Bos taurus MTAP (S-methyl-5'-thioadenosine phosphorylase)

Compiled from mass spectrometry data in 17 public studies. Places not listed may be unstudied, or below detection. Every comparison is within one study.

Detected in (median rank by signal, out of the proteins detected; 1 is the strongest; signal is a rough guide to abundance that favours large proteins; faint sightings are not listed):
• myoblasts	rank 390 of 4800 (1 study)
• liver	rank 150 of 720 (1 study)
• submandibular gland	rank 550 of 3100 (1 study)
• MDBK cells	rank 560 of 3100 (1 study)
• granulosa cells	rank 640 of 4100 (1 study)
• MDBK cells (Bos taurus with Caprine alphaherpesvirus 1)	rank 570 of 3100 (1 study)
• kidney	rank 770 of 5200 (1 study)
• rumen wall	rank 280 of 560 (1 study)
• rumen epithelium	rank 650 of 3000 (1 study)
• testis	rank 820 of 4400 (1 study)
• endometrial epithelial cells	rank 580 of 1700 (1 study)
• oocytes	rank 470 of 840 (1 study)
• milk somatic cells	rank 640 of 1500 (1 study)
• arcuate nucleus	rank 1400 of 4300 (1 study)
• peripheral blood lymphocytes	rank 920 of 1900 (1 study)
• anterior pituitary	rank 1500 of 3800 (1 study)
• cumulus cells	rank 1400 of 2100 (1 study)

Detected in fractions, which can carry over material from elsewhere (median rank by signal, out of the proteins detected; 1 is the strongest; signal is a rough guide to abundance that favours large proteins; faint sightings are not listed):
• BL20 cells, extracellular vesicles (Bos taurus with Theileria annulata)	rank 120 of 810 (1 study)

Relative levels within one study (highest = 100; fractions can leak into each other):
• ovarian cortex decellularized extracellular matrix 100, ovarian medulla decellularized extracellular matrix 76, oviduct decellularized extracellular matrix 54, endometrium decellularized extracellular matrix 37